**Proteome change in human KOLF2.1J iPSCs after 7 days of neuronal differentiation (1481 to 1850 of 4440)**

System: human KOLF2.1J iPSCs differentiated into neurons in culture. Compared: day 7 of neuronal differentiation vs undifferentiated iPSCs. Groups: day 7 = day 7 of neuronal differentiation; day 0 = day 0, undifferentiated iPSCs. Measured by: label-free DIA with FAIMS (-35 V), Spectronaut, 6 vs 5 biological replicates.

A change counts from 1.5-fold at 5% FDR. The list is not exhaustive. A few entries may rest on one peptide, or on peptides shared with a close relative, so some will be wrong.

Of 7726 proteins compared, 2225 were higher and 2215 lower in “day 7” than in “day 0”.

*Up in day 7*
gene	description	factor	replicates_agreeing
NDST2	Bifunctional heparan sulfate N-deacetylase/N-sulfotransferase 2	4.3×	6/6
COX6C	Cytochrome c oxidase subunit 6C	4.3×	6/6
TRPM4	Transient receptor potential cation channel subfamily M member 4	4.2×	6/6
HDAC6	Protein deacetylase HDAC6	4.2×	6/6
ATP8B2	Phospholipid-transporting ATPase ID	4.2×	5/5
EML2	Echinoderm microtubule-associated protein-like 2	4.2×	6/6
SLC12A2	Solute carrier family 12 member 2	4.2×	6/6
AMOT	Angiomotin	4.2×	6/6
TPD52L2	TPD52 like 2	4.2×	5/6
SLC25A22	Mitochondrial glutamate carrier 1	4.2×	6/6
CRAT	Carnitine O-acetyltransferase	4.2×	6/6
HOMEZ	Homeobox and leucine zipper protein Homez	4.2×	6/6
BLMH	Bleomycin hydrolase	4.2×	6/6
VPS13C	Intermembrane lipid transfer protein VPS13C	4.2×	6/6
TUBB3	Tubulin beta-3 chain	4.2×	6/6
PIK3R1	Phosphatidylinositol 3-kinase regulatory subunit alpha	4.2×	6/6
LPAR2	Lysophosphatidic acid receptor 2	4.2×	6/6
TUBB2A	Tubulin beta-2A chain	4.2×	6/6
SLC25A11	Mitochondrial 2-oxoglutarate/malate carrier protein	4.2×	6/6
TRIM2	Tripartite motif-containing protein 2	4.2×	6/6
DYNC1H1	Cytoplasmic dynein 1 heavy chain 1	4.2×	6/6
CORO1A	Coronin-1A	4.2×	6/6
KDM4B	Lysine-specific demethylase 4B	4.1×	6/6
MTRF1L	Peptide chain release factor 1-like, mitochondrial	4.1×	6/6
NEK7	Serine/threonine-protein kinase Nek7	4.1×	6/6
PLD3	5'-3' exonuclease PLD3	4.1×	6/6
PLPP7	Inactive phospholipid phosphatase 7	4.1×	5/5
MTFR1L	Mitochondrial fission regulator 1-like	4.1×	6/6
JAM3	Junctional adhesion molecule C	4.1×	6/6
ADAMTS4	A disintegrin and metalloproteinase with thrombospondin motifs 4	4.1×	6/6
ARHGEF10L	Rho guanine nucleotide exchange factor 10-like protein	4.1×	6/6
TRAK2	Trafficking kinesin-binding protein 2	4.1×	6/6
ZDHHC6	Palmitoyltransferase ZDHHC6	4.1×	6/6
PEX16	Peroxisomal membrane protein PEX16	4.1×	6/6
PDE4B	3',5'-cyclic-AMP phosphodiesterase 4B	4.1×	6/6
NAPA	Alpha-soluble NSF attachment protein	4.1×	6/6
NSG1	Neuronal vesicle trafficking-associated protein 1	4.1×	6/6
CYB5D2	Neuferricin	4.1×	6/6
RAB38	Ras-related protein Rab-38	4.1×	3/3
MPZL1	Myelin protein zero-like protein 1	4.1×	6/6
AGAP2	Arf-GAP with GTPase, ANK repeat and PH domain-containing protein 2	4.1×	6/6
WRNIP1	ATPase WRNIP1	4.1×	6/6
SNPH	Syntaphilin	4.1×	6/6
GNAL	Guanine nucleotide-binding protein G(olf) subunit alpha	4.1×	6/6
PLCL2	Inactive phospholipase C-like protein 2	4×	6/6
TMEM65	Transmembrane protein 65	4×	6/6
SNTB1	Beta-1-syntrophin	4×	6/6
DCXR	L-xylulose reductase	4×	6/6
PPP1R18	Phostensin	4×	6/6
ASPHD1	Aspartate beta-hydroxylase domain-containing protein 1	4×	6/6
TMTC2	Protein O-mannosyl-transferase TMTC2	4×	6/6
BRSK2	Serine/threonine-protein kinase BRSK2	4×	6/6
WDR13	WD repeat-containing protein 13	4×	6/6
FLRT2	Leucine-rich repeat transmembrane protein FLRT2	4×	6/6
ARL8A	ADP-ribosylation factor-like protein 8A	4×	6/6
SLC27A4	Long-chain fatty acid transport protein 4	4×	6/6
PTPRF	Receptor-type tyrosine-protein phosphatase F	4×	6/6
REEP3	Receptor expression-enhancing protein 3	4×	6/6
BPGM	Bisphosphoglycerate mutase	4×	6/6
UNC13B	Unc-13 homolog B	4×	6/6
ANKRD35	Ankyrin repeat domain-containing protein 35	4×	5/5
RAP1GDS1	Rap1 GTPase-GDP dissociation stimulator 1	4×	6/6
KPNA5	Importin subunit alpha-6	4×	4/4
PCYOX1	Prenylcysteine oxidase 1	4×	6/6
GAB2	GRB2-associated-binding protein 2	3.9×	6/6
PLCB4	1-phosphatidylinositol 4,5-bisphosphate phosphodiesterase beta-4	3.9×	6/6
CPS1	Carbamoyl-phosphate synthase [ammonia], mitochondrial	3.9×	6/6
SDK2	Protein sidekick-2	3.9×	6/6
ATP1B2	Sodium/potassium-transporting ATPase subunit beta-2	3.9×	6/6
NATD1	Protein NATD1	3.9×	6/6
DOP1B	Protein DOP1B	3.9×	6/6
GHITM	Growth hormone-inducible transmembrane protein	3.9×	6/6
CFL2	Cofilin-2	3.9×	6/6
ADAM22	Disintegrin and metalloproteinase domain-containing protein 22	3.9×	6/6
ACADM	Medium-chain specific acyl-CoA dehydrogenase, mitochondrial	3.9×	6/6
TDG	G/T mismatch-specific thymine DNA glycosylase	3.9×	6/6
ZFP90	Zinc finger protein 90 homolog	3.9×	6/6
GNS	N-acetylglucosamine-6-sulfatase	3.9×	6/6
MACROH2A1	Core histone macro-H2A.1	3.9×	6/6
CDK5	Cyclin-dependent kinase 5	3.9×	6/6
ROR2	Tyrosine-protein kinase transmembrane receptor ROR2	3.9×	6/6
RAB2A	Ras-related protein Rab-2A	3.9×	6/6
ZNF445	Zinc finger protein 445	3.9×	6/6
SUN1	SUN domain-containing protein 1	3.9×	6/6
GPAM	Glycerol-3-phosphate acyltransferase 1, mitochondrial	3.9×	6/6
CAMK2D	Calcium/calmodulin-dependent protein kinase type II subunit delta	3.9×	6/6
COG7	Conserved oligomeric Golgi complex subunit 7	3.9×	5/6
WDR37	WD repeat-containing protein 37	3.9×	6/6
SH3BGRL3	SH3 domain-binding glutamic acid-rich-like protein 3	3.9×	6/6
CERS1	Ceramide synthase 1	3.9×	6/6
CBR4	3-oxoacyl-[acyl-carrier-protein] reductase	3.9×	6/6
LIMA1	LIM domain and actin-binding protein 1	3.9×	6/6
WASF1	Actin-binding protein WASF1	3.9×	6/6
GPRIN1	G protein-regulated inducer of neurite outgrowth 1	3.9×	6/6
ARHGAP10	Rho GTPase-activating protein 10	3.9×	6/6
STBD1	Starch-binding domain-containing protein 1	3.8×	6/6
ZNF768	Zinc finger protein 768	3.8×	6/6
FMNL2	Formin-like protein 2	3.8×	6/6
ZNF777	Zinc finger protein 777	3.8×	5/5
TCAF1	TRPM8 channel-associated factor 1	3.8×	6/6
SYN1	Synapsin-1	3.8×	6/6
CCDC88A	Girdin	3.8×	6/6
IFT140	Intraflagellar transport protein 140 homolog	3.8×	5/5
CTSB	Cathepsin B	3.8×	6/6
SLC25A46	Mitochondrial outer membrane protein SLC25A46	3.8×	6/6
DCTN4	Dynactin subunit 4	3.8×	6/6
CHD9	Chromodomain-helicase-DNA-binding protein 9	3.8×	6/6
CHN1	N-chimaerin	3.8×	6/6
GPD1L	Glycerol-3-phosphate dehydrogenase 1-like protein	3.8×	6/6
USP35	Ubiquitin carboxyl-terminal hydrolase 35	3.8×	6/6
FRMD4A	FERM domain-containing protein 4A	3.8×	6/6
MADD	MAP kinase-activating death domain protein	3.8×	6/6
RTN2	Reticulon-2	3.8×	6/6
DGKE	Diacylglycerol kinase epsilon	3.8×	6/6
C1orf226	Uncharacterized protein C1orf226	3.8×	6/6
MARCHF5	E3 ubiquitin-protein ligase MARCHF5	3.8×	6/6
EEF1D	Elongation factor 1-delta	3.8×	6/6
RMC1	Regulator of MON1-CCZ1 complex	3.8×	6/6
CORO1C	Coronin-1C	3.7×	6/6
MSANTD7	Myb/SANT-like DNA-binding domain-containing protein 7	3.7×	6/6
TMEM201	Transmembrane protein 201	3.7×	6/6
CAMLG	Guided entry of tail-anchored proteins factor CAMLG	3.7×	4/4
RABEP1	Rab GTPase-binding effector protein 1	3.7×	6/6
GBA1	Lysosomal acid glucosylceramidase	3.7×	6/6
GNG4	Guanine nucleotide-binding protein G(I)/G(S)/G(O) subunit gamma-4	3.7×	6/6
MACROD1	ADP-ribose glycohydrolase MACROD1	3.7×	6/6
CENPB	Major centromere autoantigen B	3.7×	6/6
ADARB1	Double-stranded RNA-specific editase 1	3.7×	6/6
STX7	Syntaxin-7	3.7×	6/6
KLHL42	Kelch-like protein 42	3.7×	6/6
DENND2A	DENN domain-containing protein 2A	3.7×	6/6
DCTN1	Dynactin subunit 1	3.7×	6/6
DPYSL2	Dihydropyrimidinase-related protein 2	3.7×	6/6
BTN2A1	Butyrophilin subfamily 2 member A1	3.7×	6/6
KLF12	Krueppel-like factor 12	3.7×	6/6
SFXN3	Sideroflexin-3	3.7×	6/6
SGSM3	Small G protein signaling modulator 3	3.7×	4/4
PLCB1	1-phosphatidylinositol 4,5-bisphosphate phosphodiesterase beta-1	3.6×	6/6
OXSM	3-oxoacyl-[acyl-carrier-protein] synthase, mitochondrial	3.6×	6/6
DAAM1	Disheveled-associated activator of morphogenesis 1	3.6×	6/6
ZNF316	Zinc finger protein 316	3.6×	6/6
ATP6V0C	V-type proton ATPase proteolipid subunit	3.6×	6/6
PARD6A	Partitioning defective 6 homolog alpha	3.6×	6/6
WDFY3	WD repeat and FYVE domain-containing protein 3	3.6×	6/6
CAMK4	Calcium/calmodulin-dependent protein kinase type IV	3.6×	6/6
GSTM3	Glutathione S-transferase Mu 3	3.6×	6/6
FUT4	Alpha-(1,3)-fucosyltransferase 4	3.6×	6/6
VPS37D	Vacuolar protein sorting-associated protein 37D	3.6×	2/2
CDKN1B	Cyclin-dependent kinase inhibitor 1B	3.6×	6/6
SLC41A3	Solute carrier family 41 member 3	3.6×	6/6
MTMR3	Phosphatidylinositol-3,5-bisphosphate 3-phosphatase MTMR3	3.6×	6/6
SOX5	Transcription factor SOX-5	3.6×	6/6
ACP2	Lysosomal acid phosphatase	3.6×	6/6
LRCH2	Leucine-rich repeat and calponin homology domain-containing protein 2	3.6×	6/6
CD81	CD81 antigen	3.6×	6/6
MBLAC2	Acyl-coenzyme A thioesterase MBLAC2	3.6×	6/6
GNAS	Guanine nucleotide-binding protein G(s) subunit alpha isoforms short	3.6×	6/6
PRKX	cAMP-dependent protein kinase catalytic subunit PRKX	3.6×	6/6
LNPEP	Leucyl-cystinyl aminopeptidase	3.6×	6/6
GALNT11	Polypeptide N-acetylgalactosaminyltransferase 11	3.6×	6/6
EFNB3	Ephrin-B3	3.6×	6/6
RAB5B	Ras-related protein Rab-5B	3.6×	6/6
IGDCC4	Immunoglobulin superfamily DCC subclass member 4	3.6×	6/6
NDUFA5	NADH dehydrogenase [ubiquinone] 1 alpha subcomplex subunit 5	3.6×	5/5
PTPN1	Tyrosine-protein phosphatase non-receptor type 1	3.5×	6/6
GNB1	Guanine nucleotide-binding protein G(I)/G(S)/G(T) subunit beta-1	3.5×	6/6
NECAP1	Adaptin ear-binding coat-associated protein 1	3.5×	6/6
KIF18B	Kinesin-like protein KIF18B	3.5×	6/6
SLC6A15	Sodium-dependent neutral amino acid transporter B(0)AT2	3.5×	6/6
DGKA	Diacylglycerol kinase alpha	3.5×	6/6
RAB30	Ras-related protein Rab-30	3.5×	6/6
PC	Pyruvate carboxylase, mitochondrial	3.5×	6/6
NAGLU	Alpha-N-acetylglucosaminidase	3.5×	6/6
CDC42BPA	Serine/threonine-protein kinase MRCK alpha	3.5×	6/6
CYB5R3	NADH-cytochrome b5 reductase 3	3.5×	6/6
RAP2A	Ras-related protein Rap-2a	3.5×	6/6
ATXN7L2	Ataxin-7-like protein 2	3.5×	4/4
LMF1	Lipase maturation factor 1	3.5×	6/6
VDAC2	Non-selective voltage-gated ion channel VDAC2	3.5×	6/6
DENND4A	C-myc promoter-binding protein	3.5×	6/6
HACD3	Very-long-chain (3R)-3-hydroxyacyl-CoA dehydratase 3	3.5×	6/6
EPC2	Enhancer of polycomb homolog 2	3.5×	4/4
HHIP	Hedgehog-interacting protein	3.5×	6/6
SYNGAP1	Ras/Rap GTPase-activating protein SynGAP	3.5×	6/6
KCTD12	BTB/POZ domain-containing protein KCTD12	3.5×	6/6

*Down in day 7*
symbol	name	factor	replicates_agreeing
POGLUT3	Protein O-glucosyltransferase 3	3.3×	6/6
NME4	Nucleoside diphosphate kinase, mitochondrial	3.3×	6/6
PDCD2L	Programmed cell death protein 2-like	3.3×	6/6
IPO11	Importin-11	3.3×	6/6
ASAP3	Arf-GAP with SH3 domain, ANK repeat and PH domain-containing protein 3	3.3×	6/6
ZFP36L1	mRNA decay activator protein ZFP36L1	3.3×	4/4
TTI1	TELO2-interacting protein 1 homolog	3.3×	6/6
ATIC	Bifunctional purine biosynthesis protein ATIC	3.3×	6/6
STAT5B	Signal transducer and activator of transcription 5B	3.3×	6/6
PDP2	[Pyruvate dehydrogenase [acetyl-transferring]]-phosphatase 2, mitochondrial	3.3×	6/6
DMAC1	Distal membrane-arm assembly complex protein 1	3.3×	6/6
YTHDC2	3'-5' RNA helicase YTHDC2	3.3×	6/6
SPECC1	Cytospin-B	3.3×	2/2
CA14	Carbonic anhydrase 14	3.3×	6/6
ATG4C	Cysteine protease ATG4C	3.3×	6/6
SAC3D1	SAC3 domain-containing protein 1	3.3×	3/3
MGST1	Microsomal glutathione S-transferase 1	3.3×	6/6
TSEN54	tRNA-splicing endonuclease subunit Sen54	3.3×	6/6
NOB1	RNA-binding protein NOB1	3.3×	6/6
NLE1	Notchless protein homolog 1	3.3×	6/6
GLMN	Glomulin	3.3×	6/6
PAPSS2	Bifunctional 3'-phosphoadenosine 5'-phosphosulfate synthase 2	3.3×	6/6
CEP44	Centrosomal protein of 44 kDa	3.3×	3/3
METTL5	rRNA N(6)-adenosine-methyltransferase METTL5	3.3×	6/6
HAUS6	HAUS augmin-like complex subunit 6	3.3×	6/6
HSPA14	Heat shock 70 kDa protein 14	3.3×	6/6
MMP15	Matrix metalloproteinase-15	3.3×	6/6
CAD	Multifunctional protein CAD	3.3×	6/6
ALKBH7	Alpha-ketoglutarate-dependent dioxygenase alkB homolog 7, mitochondrial	3.3×	3/3
RIPK1	Receptor-interacting serine/threonine-protein kinase 1	3.3×	6/6
EIF1AD	Probable RNA-binding protein EIF1AD	3.2×	6/6
RPL4	Large ribosomal subunit protein uL4	3.2×	6/6
BCCIP	BRCA2 and CDKN1A-interacting protein	3.2×	6/6
NAA25	N-alpha-acetyltransferase 25, NatB auxiliary subunit	3.2×	6/6
ZNF593	Zinc finger protein 593	3.2×	6/6
SYT17	Synaptotagmin-17	3.2×	4/4
MYCN	N-myc proto-oncogene protein	3.2×	3/3
MAPK9	Mitogen-activated protein kinase 9	3.2×	5/5
ECPAS	Proteasome adapter and scaffold protein ECM29	3.2×	6/6
TRMT112	Multifunctional methyltransferase subunit TRM112-like protein	3.2×	6/6
SPINDOC	Spindlin interactor and repressor of chromatin-binding protein	3.2×	6/6
STXBP4	Syntaxin-binding protein 4	3.2×	6/6
METTL1	tRNA (guanine-N(7)-)-methyltransferase	3.2×	6/6
PBDC1	Protein PBDC1	3.2×	6/6
KANK1	KN motif and ankyrin repeat domain-containing protein 1	3.2×	5/5
MIPEP	Mitochondrial intermediate peptidase	3.2×	5/5
ZYX	Zyxin	3.2×	6/6
DNAJB12	DnaJ homolog subfamily B member 12	3.2×	6/6
LARP1B	La-related protein 1B	3.2×	3/3
SHC1	SHC-transforming protein 1	3.2×	6/6
PDLIM5	PDZ and LIM domain protein 5	3.2×	6/6
ARMC6	Armadillo repeat-containing protein 6	3.2×	6/6
PPIF	Peptidyl-prolyl cis-trans isomerase F, mitochondrial	3.2×	6/6
MYO9B	Unconventional myosin-IXb	3.2×	6/6
SRPK1	SRSF protein kinase 1	3.2×	6/6
MNAT1	CDK-activating kinase assembly factor MAT1	3.2×	6/6
MTHFD1L	Monofunctional C1-tetrahydrofolate synthase, mitochondrial	3.2×	6/6
BRINP1	BMP/retinoic acid-inducible neural-specific protein 1	3.2×	2/2
NOL12	Nucleolar protein 12	3.2×	3/3
SAMHD1	Deoxynucleoside triphosphate triphosphohydrolase SAMHD1	3.2×	6/6
UBAP1	Ubiquitin-associated protein 1	3.2×	6/6
SLX4IP	Protein SLX4IP	3.2×	3/3
CFDP1	Craniofacial development protein 1	3.2×	6/6
GSTCD	Glutathione S-transferase C-terminal domain-containing protein	3.2×	6/6
CDYL2	Chromodomain Y-like protein 2	3.2×	5/5
BAG4	BAG family molecular chaperone regulator 4	3.1×	5/5
PLEKHG3	Pleckstrin homology domain-containing family G member 3	3.1×	6/6
RFC2	Replication factor C subunit 2	3.1×	6/6
TGOLN2	Trans-Golgi network integral membrane protein 2	3.1×	3/3
ORC2	Origin recognition complex subunit 2	3.1×	6/6
JADE3	Protein Jade-3	3.1×	6/6
GOLM1	Golgi membrane protein 1	3.1×	6/6
ZC4H2	Zinc finger C4H2 domain-containing protein	3.1×	5/5
RSU1	Ras suppressor protein 1	3.1×	6/6
CD2AP	CD2-associated protein	3.1×	6/6
KIAA0586	Protein TALPID3	3.1×	2/2
MDM4	Protein Mdm4	3.1×	4/4
SERBP1	SERPINE1 mRNA-binding protein 1	3.1×	6/6
RPLP2	Large ribosomal subunit protein P2	3.1×	6/6
PCDH10	Protocadherin-10	3.1×	4/4
WDCP	WD repeat and coiled-coil-containing protein	3.1×	6/6
KIRREL1	Kin of IRRE-like protein 1	3.1×	6/6
GRB10	Growth factor receptor-bound protein 10	3.1×	6/6
TFB2M	Dimethyladenosine transferase 2, mitochondrial	3.1×	6/6
UNC45A	Protein unc-45 homolog A	3.1×	5/6
HMGCS1	Hydroxymethylglutaryl-CoA synthase, cytoplasmic	3.1×	6/6
PARN	Poly(A)-specific ribonuclease PARN	3.1×	6/6
AK4	Adenylate kinase 4, mitochondrial	3.1×	6/6
SLC5A6	Sodium-dependent multivitamin transporter	3.1×	6/6
CC2D1B	Coiled-coil and C2 domain-containing protein 1B	3.1×	6/6
QSER1	Glutamine and serine rich 1	3.1×	6/6
PSAT1	Phosphoserine aminotransferase	3.1×	6/6
CTSH	Pro-cathepsin H	3.1×	3/3
AHCYL1	S-adenosylhomocysteine hydrolase-like protein 1	3.1×	6/6
RPL19	Large ribosomal subunit protein eL19	3.1×	6/6
EIF2AK2	Interferon-induced, double-stranded RNA-activated protein kinase	3.1×	6/6
CPAP	Centrosomal P4.1-associated protein	3.1×	3/3
SMN1	Survival motor neuron protein	3.1×	6/6
SPAG7	Sperm-associated antigen 7	3.1×	6/6
LRRFIP1	Leucine-rich repeat flightless-interacting protein 1	3.1×	6/6
LGALS3BP	Galectin-3-binding protein	3.1×	6/6
YJU2	Splicing factor YJU2	3.1×	6/6
SEC24D	Protein transport protein Sec24D	3.1×	6/6
NFYB	Nuclear transcription factor Y subunit beta	3.1×	6/6
TRIM37	E3 ubiquitin-protein ligase TRIM37	3.1×	4/4
RNF114	E3 ubiquitin-protein ligase RNF114	3.1×	6/6
TTC4	Tetratricopeptide repeat protein 4	3.1×	6/6
COPZ1	Coatomer subunit zeta-1	3.1×	6/6
TFPI2	Tissue factor pathway inhibitor 2	3.1×	3/3
PDCD2	Programmed cell death protein 2	3.1×	6/6
NAA50	N-alpha-acetyltransferase 50	3.1×	6/6
UBE2E1	Ubiquitin-conjugating enzyme E2 E1	3.1×	6/6
OSBPL1A	Oxysterol-binding protein-related protein 1	3.1×	6/6
PABPC1L2A	Polyadenylate-binding protein 1-like 2	3×	6/6
NUDT1	Oxidized purine nucleoside triphosphate hydrolase	3×	6/6
ARMCX4	Armadillo repeat-containing X-linked protein 4	3×	6/6
BCL9	B-cell CLL/lymphoma 9 protein	3×	4/4
PALD1	Paladin	3×	6/6
PNP	Purine nucleoside phosphorylase	3×	6/6
GYG2	Glycogenin-2	3×	6/6
EEF1B2	Elongation factor 1-beta	3×	6/6
MKI67	Proliferation marker protein Ki-67	3×	6/6
MPP1	55 kDa erythrocyte membrane protein	3×	6/6
ARMCX2	Armadillo repeat-containing X-linked protein 2	3×	6/6
DDX20	Probable ATP-dependent RNA helicase DDX20	3×	6/6
DOCK3	Dedicator of cytokinesis protein 3	3×	6/6
RTKN	Rhotekin	3×	6/6
RPLP0	Large ribosomal subunit protein uL10	3×	6/6
UTP14A	U3 small nucleolar RNA-associated protein 14 homolog A	3×	6/6
AKIRIN2	Akirin-2	3×	2/2
USP16	Ubiquitin carboxyl-terminal hydrolase 16	3×	6/6
HMOX1	Heme oxygenase 1	3×	6/6
MAP4K3	Mitogen-activated protein kinase kinase kinase kinase 3	3×	6/6
NQO2	Ribosyldihydronicotinamide dehydrogenase [quinone]	3×	6/6
RWDD1	RWD domain-containing protein 1	3×	2/2
PRORP	Mitochondrial ribonuclease P catalytic subunit	3×	6/6
TIMMDC1	Complex I assembly factor TIMMDC1, mitochondrial	3×	6/6
TTLL12	Tubulin--tyrosine ligase-like protein 12	3×	6/6
NCKIPSD	NCK-interacting protein with SH3 domain	3×	6/6
RRP15	RRP15-like protein	3×	6/6
ADSL	Adenylosuccinate lyase	3×	6/6
BCL10	B-cell lymphoma/leukemia 10	3×	2/2
PPIE	Peptidyl-prolyl cis-trans isomerase E	3×	6/6
MORF4L2	Mortality factor 4-like protein 2	3×	4/4
HSP90AB1	Heat shock protein HSP 90-beta	3×	6/6
POLR3C	DNA-directed RNA polymerase III subunit RPC3	3×	6/6
CDK10	Cyclin-dependent kinase 10	3×	3/3
ABCE1	ATP-binding cassette sub-family E member 1	3×	6/6
DHX29	ATP-dependent RNA helicase DHX29	3×	6/6
XRCC3	DNA repair protein XRCC3	3×	3/3
CBR1	Carbonyl reductase [NADPH] 1	2.9×	6/6
LGMN	Legumain	2.9×	6/6
PHC1	Polyhomeotic-like protein 1	2.9×	4/4
ATG2A	Autophagy-related protein 2 homolog A	2.9×	5/5
TRIT1	tRNA dimethylallyltransferase	2.9×	5/5
TRMT13	tRNA:m(4)X modification enzyme TRM13 homolog	2.9×	5/5
DYSF	Dysferlin	2.9×	6/6
TXNDC12	Thioredoxin domain-containing protein 12	2.9×	5/5
PDE10A	cAMP and cAMP-inhibited cGMP 3',5'-cyclic phosphodiesterase 10A	2.9×	4/4
HPRT1	Hypoxanthine-guanine phosphoribosyltransferase	2.9×	6/6
SMYD5	Protein-lysine N-trimethyltransferase SMYD5	2.9×	6/6
NIF3L1	NIF3-like protein 1	2.9×	6/6
MAT1A	S-adenosylmethionine synthase isoform type-1	2.9×	6/6
ARAP3	Arf-GAP with Rho-GAP domain, ANK repeat and PH domain-containing protein 3	2.9×	5/5
RPSA	Small ribosomal subunit protein uS2	2.9×	6/6
MANBA	Beta-mannosidase	2.9×	6/6
CPNE2	Copine-2	2.9×	6/6
ADAT2	tRNA-specific adenosine deaminase 2	2.9×	6/6
PFKP	ATP-dependent 6-phosphofructokinase, platelet type	2.9×	6/6
GMDS	GDP-mannose 4,6 dehydratase	2.9×	6/6
UCHL3	Ubiquitin carboxyl-terminal hydrolase isozyme L3	2.9×	6/6
EIF4G1	Eukaryotic translation initiation factor 4 gamma 1	2.9×	6/6
MTM1	Myotubularin	2.9×	5/5
GRPEL2	GrpE protein homolog 2, mitochondrial	2.9×	6/6
ITPK1	Inositol-tetrakisphosphate 1-kinase	2.9×	5/6
ZBTB9	Zinc finger and BTB domain-containing protein 9	2.9×	6/6
BYSL	Bystin	2.9×	6/6
EP300	Histone acetyltransferase p300	2.9×	5/5
INTS9	Integrator complex subunit 9	2.9×	6/6
UGP2	UTP--glucose-1-phosphate uridylyltransferase	2.9×	6/6
PRMT7	Protein arginine N-methyltransferase 7	2.9×	6/6
PHF20	PHD finger protein 20	2.9×	6/6
SMC2	Structural maintenance of chromosomes protein 2	2.9×	6/6
DDX50	ATP-dependent RNA helicase DDX50	2.9×	6/6
P3H1	Prolyl 3-hydroxylase 1	2.9×	6/6